== Protein content of mitochondria-enriched fractions from human MCF-12F breast epithelial cells (1 to 208 of 2082) ==

MCF-12F is a spontaneously immortalized, non-tumorigenic human breast epithelial cell line that often serves as a non-cancerous reference for breast cancer lines. Mitochondria were enriched from cultured cells by fractionation and their proteins measured by label-free data-independent mass spectrometry. Such enrichments are crude, so proteins from other compartments co-purify alongside mitochondrial ones.

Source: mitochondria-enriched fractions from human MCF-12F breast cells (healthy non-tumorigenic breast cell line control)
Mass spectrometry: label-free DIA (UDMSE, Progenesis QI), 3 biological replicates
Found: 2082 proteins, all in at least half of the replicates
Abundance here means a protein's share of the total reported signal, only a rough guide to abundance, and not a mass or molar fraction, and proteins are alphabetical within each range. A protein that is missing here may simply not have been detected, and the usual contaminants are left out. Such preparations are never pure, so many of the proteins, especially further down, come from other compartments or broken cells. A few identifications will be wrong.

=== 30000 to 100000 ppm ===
Malate dehydrogenase, mitochondrial (MDH2): usual location: mitochondrion

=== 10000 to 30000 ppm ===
ATP synthase F(1) complex subunit alpha, mitochondrial (ATP5F1A): usual location: mitochondrion and cell membrane
ATP synthase peripheral stalk subunit b, mitochondrial (ATP5PB): usual location: mitochondrion
ATP synthase peripheral stalk subunit d, mitochondrial (ATP5PD): usual location: mitochondrion
Filamin-A (FLNA): usual location: cytoplasm and cell cortex
Glutamate dehydrogenase 1, mitochondrial (GLUD1): usual location: mitochondrion and endoplasmic reticulum
Histone H4 (H4C1): usual location: nucleus and chromosome
60 kDa heat shock protein, mitochondrial (HSPD1): usual location: mitochondrion
10 kDa heat shock protein, mitochondrial (HSPE1): usual location: mitochondrion
Keratin, type II cytoskeletal 7 (KRT7): usual location: cytoplasm
Myosin-9 (MYH9/CARNS1): usual location: cytoplasm and cytoskeleton
Prohibitin-2 (PHB2): usual location: mitochondrion and cytoplasm
Stomatin-like protein 2, mitochondrial (STOML2): usual location: cell membrane and mitochondrion
Non-selective voltage-gated ion channel VDAC1 (VDAC1): usual location: mitochondrion and cell membrane

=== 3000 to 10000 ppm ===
Actin, cytoplasmic 1 (ACTB/ACTG1): usual location: cytoplasm and cytoskeleton
Actin, alpha cardiac muscle 1 (ACTC1/ACTA2/ACTG2/…): usual location: cytoplasm and cytoskeleton
Methylmalonate-semialdehyde/malonate-semialdehyde dehydrogenase [acylating], mitochondrial (ALDH6A1): usual location: mitochondrion
Aminopeptidase N (ANPEP): usual location: cell membrane
Annexin A2 (ANXA2/ANXA2P2): usual location: secreted and extracellular space
Sodium/potassium-transporting ATPase subunit alpha-3 (ATP1A3): usual location: cell membrane
ATP synthase F(1) complex subunit beta, mitochondrial (ATP5F1B): usual location: mitochondrion
Complement component 1 Q subcomponent-binding protein, mitochondrial (C1QBP): usual location: mitochondrion and nucleus
Calreticulin (CALR): usual location: endoplasmic reticulum and cytoplasm
Calnexin (CANX): usual location: endoplasmic reticulum and mitochondrion
Caveolae-associated protein 1 (CAVIN1): usual location: membrane and caveola
Cofilin-1 (CFL1): usual location: nucleus and cytoplasm
Enoyl-CoA hydratase, mitochondrial (ECHS1): usual location: mitochondrion
Elongation factor 1-alpha 1 (EEF1A1/EEF1A1P5): usual location: cytoplasm and nucleus
Elongation factor 2 (EEF2): usual location: cytoplasm and nucleus
Electron transfer flavoprotein subunit alpha, mitochondrial (ETFA): usual location: mitochondrion
Protein FAM162A (FAM162A): usual location: mitochondrion
Filamin-B (FLNB): usual location: cytoplasm and cell cortex
Histone H2A type 2-C (H2AC20/H2AC18/H2AC11/…): usual location: nucleus and chromosome
Trifunctional enzyme subunit alpha, mitochondrial (HADHA): usual location: mitochondrion
High mobility group protein B1 (HMGB1/HMGB1P1): usual location: nucleus and chromosome
Endoplasmic reticulum chaperone BiP (HSPA5): usual location: endoplasmic reticulum and melanosome
Stress-70 protein, mitochondrial (HSPA9): usual location: mitochondrion and nucleus
Heat shock protein beta-1 (HSPB1): usual location: cytoplasm and nucleus
Keratin, type I cytoskeletal 18 (KRT18/OTOA): usual location: nucleus and cytoplasm
Transport and Golgi organization protein 1 homolog (MIA3): usual location: endoplasmic reticulum
NAD(P) transhydrogenase, mitochondrial (NNT): usual location: mitochondrion
Poly [ADP-ribose] polymerase 1 (PARP1): usual location: chromosome and nucleus
Prohibitin 1 (PHB1): usual location: mitochondrion and nucleus
Thioredoxin-dependent peroxide reductase, mitochondrial (PRDX3): usual location: mitochondrion and cytoplasm
Protein S100-A10 (S100A10)
Protein S100-A14 (S100A14): usual location: cytoplasm
Succinate dehydrogenase [ubiquinone] flavoprotein subunit, mitochondrial (SDHA): usual location: mitochondrion
Sideroflexin-1 (SFXN1): usual location: mitochondrion
Serine hydroxymethyltransferase, mitochondrial (SHMT2): usual location: mitochondrion and cytoplasm
ADP/ATP translocase 3 (SLC25A6): usual location: mitochondrion and membrane
Amino acid transporter heavy chain SLC3A2 (SLC3A2): usual location: apical cell membrane and cell membrane
Single-stranded DNA-binding protein, mitochondrial (SSBP1): usual location: mitochondrion
Tropomodulin-3 (TMOD3): usual location: cytoplasm and cytoskeleton
Elongation factor Tu, mitochondrial (TUFM): usual location: mitochondrion
Cytochrome b-c1 complex subunit 1, mitochondrial (UQCRC1): usual location: mitochondrion
Cytochrome b-c1 complex subunit 2, mitochondrial (UQCRC2): usual location: mitochondrion
Non-selective voltage-gated ion channel VDAC2 (VDAC2): usual location: mitochondrion and membrane

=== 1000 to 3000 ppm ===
Acetyl-CoA acetyltransferase, mitochondrial (ACAT1): usual location: mitochondrion
Aconitate hydratase, mitochondrial (ACO2): usual location: mitochondrion
Alpha-actinin-1 (ACTN1): usual location: cytoplasm and cytoskeleton
Fructose-bisphosphate aldolase A (ALDOA): usual location: cytoplasm and myofibril
AP-2 complex subunit beta (AP2B1): usual location: cell membrane and membrane
DNA repair nuclease/redox regulator APEX1 (APEX1): usual location: nucleus and nucleolus
Arf-GAP with Rho-GAP domain, ANK repeat and PH domain-containing protein 1 (ARAP1): usual location: cytoplasm and Golgi
Sodium/potassium-transporting ATPase subunit alpha-1 (ATP1A1): usual location: cell membrane and basolateral cell membrane
Sodium/potassium-transporting ATPase subunit beta-3 (ATP1B3): usual location: apical cell membrane and basolateral cell membrane
Beta-2-microglobulin (B2M): usual location: secreted and cell surface
Breast cancer type 1 susceptibility protein (BRCA1): usual location: nucleus and chromosome
Bromodomain and WD repeat-containing protein 1 (BRWD1): usual location: cytoplasm and nucleus
Guided entry of tail-anchored proteins factor CAMLG (CAMLG): usual location: endoplasmic reticulum
T-complex protein 1 subunit eta (CCT7): usual location: cytoplasm
CD44 antigen (CD44): usual location: cell membrane and cell projection
Cardiac-enriched FHL2-interacting protein (CEFIP): usual location: cytoplasm and myofibril
Creatine kinase U-type, mitochondrial (CKMT1A): usual location: mitochondrion
Clathrin heavy chain 1 (CLTC): usual location: cytoplasmic vesicle membrane and membrane
Collagen alpha-3(VI) chain (COL6A3): usual location: secreted and extracellular space
Cytochrome c oxidase subunit 4 isoform 1, mitochondrial (COX4I1): usual location: mitochondrion
Citrate synthase, mitochondrial (CS): usual location: mitochondrion
Exportin-2 (CSE1L): usual location: cytoplasm and nucleus
Catenin alpha-1 (CTNNA1): usual location: cytoplasm and cytoskeleton
Cytochrome c (CYCS): usual location: mitochondrion
Dihydrolipoyllysine-residue succinyltransferase component of 2-oxoglutarate dehydrogenase complex, mitochondrial (DLST): usual location: mitochondrion and nucleus
Dystrophin (DMD): usual location: cell membrane and sarcolemma
Dynein regulatory complex subunit 7 (DRC7): usual location: cell projection and cilium
Dystonin (DST): usual location: cytoplasm and cytoskeleton
Cytoplasmic dynein 1 heavy chain 1 (DYNC1H1): usual location: cytoplasm and cytoskeleton
Delta(3,5)-Delta(2,4)-dienoyl-CoA isomerase, mitochondrial (ECH1): usual location: mitochondrion and peroxisome
Eukaryotic translation initiation factor 3 subunit G (EIF3G): usual location: cytoplasm and nucleus
Epithelial membrane protein 3 (EMP3): usual location: membrane
Extended synaptotagmin-1 (ESYT1): usual location: endoplasmic reticulum and cell membrane
Coagulation factor VIII (F8): usual location: secreted and extracellular space
Filamin-C (FLNC): usual location: cytoplasm and membrane
FERM domain-containing protein 4B (FRMD4B): usual location: cytoplasm and cytoskeleton
Fibrous sheath-interacting protein 1 (FSIP1)
Glyceraldehyde-3-phosphate dehydrogenase (GAPDH): usual location: cytoplasm and cytosol
Guanine nucleotide-binding protein G(i) subunit alpha-3 (GNAI3): usual location: cytoplasm and cell membrane
Glutathione peroxidase 1 (GPX1): usual location: cytoplasm and mitochondrion
Histone H2B type 2-F (H2BC18/H2BC5/H2BC9/…): usual location: nucleus and chromosome
Histone H2B type 1-B (H2BC3/H2BC17): usual location: nucleus and chromosome
Histone H3.3C (H3-5): usual location: nucleus and chromosome
Hydroxyacyl-coenzyme A dehydrogenase, mitochondrial (HADH): usual location: mitochondrion
Trifunctional enzyme subunit beta, mitochondrial (HADHB): usual location: mitochondrion and endoplasmic reticulum
Hexokinase-1 (HK1): usual location: mitochondrion and cytoplasm
High mobility group protein B2 (HMGB2): usual location: nucleus and chromosome
High mobility group protein B3 (HMGB3): usual location: nucleus and chromosome
Heterogeneous nuclear ribonucleoprotein K (HNRNPK): usual location: cytoplasm and nucleus
3-hydroxyacyl-CoA dehydrogenase type-2 (HSD17B10): usual location: mitochondrion
Heat shock protein HSP 90-beta (HSP90AB1): usual location: cytoplasm and melanosome
Endoplasmin (HSP90B1): usual location: endoplasmic reticulum and sarcoplasmic reticulum lumen
Heat shock cognate 71 kDa protein (HSPA8): usual location: cytoplasm and melanosome
Inhibitor of Bruton tyrosine kinase (IBTK): usual location: cytoplasm and membrane
Ras GTPase-activating-like protein IQGAP1 (IQGAP1): usual location: cell membrane and nucleus
Kinectin (KTN1): usual location: endoplasmic reticulum
Mitochondrial proton/calcium exchanger protein (LETM1): usual location: mitochondrion
Prelamin-A/C (LMNA): usual location: nucleus and nucleoplasm
Lamin-B1 (LMNB1): usual location: nucleus
Lamin-B2 (LMNB2): usual location: nucleus
Leucine-rich PPR motif-containing protein, mitochondrial (LRPPRC): usual location: mitochondrion and nucleus
N(6)-adenosine-methyltransferase non-catalytic subunit METTL14 (METTL14): usual location: nucleus
Large ribosomal subunit protein mL38 (MRPL38): usual location: mitochondrion
Cytochrome c oxidase subunit 2 (MT-CO2): usual location: mitochondrion
Mitochondrial carrier homolog 2 (MTCH2): usual location: mitochondrion
5-taurinomethyluridine-[tRNA] synthase subunit MTO1, mitochondrial (MTO1): usual location: mitochondrion
Poly(A) RNA polymerase, mitochondrial (MTPAP): usual location: cytoplasm and mitochondrion
Major vault protein (MVP): usual location: cytoplasm and nucleus
Myosin-10 (MYH10): usual location: cell projection and lamellipodium
Myosin-14 (MYH14)
Myosin light chain 1/3, skeletal muscle isoform (MYL1)
Myosin regulatory light chain 12B (MYL12B/MYL12A)
Myosin light polypeptide 6 (MYL6)
Unconventional myosin-Ib (MYO1B)
Myoferlin (MYOF): usual location: cell membrane and nucleus
NADH dehydrogenase [ubiquinone] 1 alpha subcomplex subunit 5 (NDUFA5): usual location: mitochondrion
Acyl carrier protein, mitochondrial (NDUFAB1): usual location: mitochondrion
NADH dehydrogenase [ubiquinone] 1 alpha subcomplex assembly factor 2 (NDUFAF2): usual location: mitochondrion
NADH-ubiquinone oxidoreductase 75 kDa subunit, mitochondrial (NDUFS1): usual location: mitochondrion
NADH dehydrogenase [ubiquinone] iron-sulfur protein 3, mitochondrial (NDUFS3): usual location: mitochondrion
Neurofilament heavy polypeptide (NEFH): usual location: cytoplasm and cytoskeleton
5'-nucleotidase (NT5E): usual location: cell membrane
Protein N-terminal asparagine amidohydrolase (NTAN1): usual location: cytoplasm
Ornithine aminotransferase, mitochondrial (OAT): usual location: mitochondrion
Protein disulfide-isomerase (P4HB): usual location: endoplasmic reticulum and melanosome
PALM2-AKAP2 fusion protein (PALM2AKAP2): usual location: apical cell membrane
Protein piccolo (PCLO): usual location: presynaptic active zone
Pyruvate dehydrogenase E1 component subunit beta, mitochondrial (PDHB): usual location: mitochondrion
Protein disulfide-isomerase A3 (PDIA3): usual location: endoplasmic reticulum and melanosome
Plectin (PLEC): usual location: cytoplasm and cytoskeleton
POTE ankyrin domain family member E (POTEE)
Peptidyl-prolyl cis-trans isomerase B (PPIB): usual location: virion and endoplasmic reticulum
Inositol hexakisphosphate and diphosphoinositol-pentakisphosphate kinase 1 (PPIP5K1): usual location: cytoplasm and cytosol
Prostaglandin E synthase (PTGES): usual location: membrane and cytoplasm
Ras-related protein Rab-44 (RAB44): usual location: cell membrane
Ras-related protein Rab-7a (RAB7A): usual location: cytoplasmic vesicle and phagosome membrane
Ras-related protein Rab-8B (RAB8B): usual location: cell membrane and cytoplasmic vesicle
E3 SUMO-protein ligase RanBP2 (RANBP2): usual location: nucleus and nuclear pore complex
RNA binding motif protein, X-linked-like-1 (RBMXL1): usual location: nucleus
Large ribosomal subunit protein uL11 (RPL12): usual location: cytoplasm
Large ribosomal subunit protein uL14 (RPL23): usual location: cytoplasm
Large ribosomal subunit protein eL28 (RPL28): usual location: cytoplasm
Ribosomal protein eL42-like (RPL36AL): usual location: cytoplasm
Large ribosomal subunit protein eL6 (RPL6): usual location: cytoplasm and cytosol
Large ribosomal subunit protein uL30 (RPL7): usual location: cytoplasm
Putative ribosomal protein uL10-like (RPLP0P6)
Dolichyl-diphosphooligosaccharide--protein glycosyltransferase subunit 1 (RPN1): usual location: endoplasmic reticulum and melanosome
Dolichyl-diphosphooligosaccharide--protein glycosyltransferase subunit 2 (RPN2): usual location: endoplasmic reticulum
Small ribosomal subunit protein uS17 (RPS11): usual location: cytoplasm and nucleus
Succinate dehydrogenase [ubiquinone] iron-sulfur subunit, mitochondrial (SDHB): usual location: mitochondrion
Septin-2 (SEPTIN2): usual location: cytoplasm and cytoskeleton
Septin-7 (SEPTIN7): usual location: cytoplasm and chromosome
Septin-9 (SEPTIN9): usual location: cytoplasm and cytoskeleton
SERPINE1 mRNA-binding protein 1 (SERBP1): usual location: cytoplasm and nucleus
SKI family transcriptional corepressor 1 (SKOR1): usual location: nucleus
Monocarboxylate transporter 1 (SLC16A1): usual location: cell membrane and basolateral cell membrane
Neutral amino acid transporter B(0) (SLC1A5): usual location: cell membrane and melanosome
Electrogenic aspartate/glutamate antiporter SLC25A13, mitochondrial (SLC25A13): usual location: mitochondrion
Solute carrier family 25 member 3 (SLC25A3): usual location: mitochondrion
ADP/ATP translocase 2 (SLC25A5): usual location: mitochondrion and membrane
Superoxide dismutase [Mn], mitochondrial (SOD2): usual location: mitochondrion
Spectrin alpha chain, non-erythrocytic 1 (SPTAN1): usual location: cytoplasm and cytoskeleton
Spectrin beta chain, non-erythrocytic 1 (SPTBN1/SCPEP1): usual location: cytoplasm and cytoskeleton
Sulfide:quinone oxidoreductase, mitochondrial (SQOR): usual location: mitochondrion
Serine/arginine-rich splicing factor 7 (SRSF7): usual location: nucleus and cytoplasm
Transforming acidic coiled-coil-containing protein 3 (TACC3): usual location: cytoplasm and cytoskeleton
Tektin-5 (TEKT5): usual location: cytoplasm and cytoskeleton
Serine/threonine-protein kinase TNNI3K (TNNI3K): usual location: nucleus and cytoplasm
Mitochondrial import receptor subunit TOM22 homolog (TOMM22): usual location: mitochondrion
DNA topoisomerase 2-binding protein 1 (TOPBP1): usual location: nucleus and chromosome
Tropomyosin alpha-4 chain (TPM4): usual location: cytoplasm and cytoskeleton
Translocator protein (TSPO): usual location: mitochondrion
U2 snRNP-associated SURP motif-containing protein (U2SURP): usual location: nucleus
Cytochrome b-c1 complex subunit 7 (UQCRB): usual location: mitochondrion
Cytochrome b-c1 complex subunit 8 (UQCRQ): usual location: mitochondrion
Vesicle-associated membrane protein-associated protein B/C (VAPB): usual location: endoplasmic reticulum
Wee1-like protein kinase (WEE1): usual location: nucleus
Protein WWC2 (WWC2): usual location: cytoplasm and cytosol

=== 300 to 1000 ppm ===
Elongation factor 1-gamma (EEF1G)
Junctional adhesion molecule A (F11R): usual location: cell junction and tight junction
Fumarate hydratase, mitochondrial (FH): usual location: mitochondrion and cytoplasm
Histone H2A.Z (H2AZ1/H2AZ2): usual location: nucleus and chromosome
Integrin beta-1 (ITGB1): usual location: cell membrane and cell projection
Large ribosomal subunit protein eL8 (RPL7A): usual location: cytoplasm
Small ribosomal subunit protein eS12 (RPS12): usual location: cytoplasm and nucleus
Small ribosomal subunit protein uS5 (RPS2): usual location: cytoplasm and nucleus
Small ribosomal subunit protein eS4, X isoform (RPS4X): usual location: cytoplasm and nucleus
Nonsense-mediated mRNA decay factor SMG8 (SMG8)
Transgelin-2 (TAGLN2)
Transketolase (TKT)
Tubulin alpha-3E chain (TUBA3E): usual location: cytoplasm and cytoskeleton

Mitochondrial matrix enzymes (MDH2, GLUD1), the HSPD1–HSPE1 chaperonin, inner-membrane scaffolds (STOML2, prohibitins) and ATP synthase subunits rank near the top. The fraction is impure: endoplasmic reticulum chaperones (HSPA5, calnexin, calreticulin), cytoskeletal proteins (myosin-9, filamins, actin) and histones are also prominent.